== Sus scrofa SLA-1 Uncharacterized protein ==

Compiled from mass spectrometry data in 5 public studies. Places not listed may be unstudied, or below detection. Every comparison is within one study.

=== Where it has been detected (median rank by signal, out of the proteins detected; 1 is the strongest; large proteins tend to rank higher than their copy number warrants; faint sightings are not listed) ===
• lung upper lobe  #240 of 2900 (1 study)
• lung lower lobe  #270 of 3200 (1 study)
• left ventricle  #880 of 5000 (1 study)
• right atrium  #910 of 5200 (1 study)
• right ventricle  #930 of 5000 (1 study)
• left atrium  #1100 of 5200 (1 study)
• fermented sausage (Sus scrofa with Lactococcus lactis)  #1000 of 1900 (1 study)
• artery  #1300 of 2100 (1 study)
• granulosa cells  #2300 of 4300 (1 study)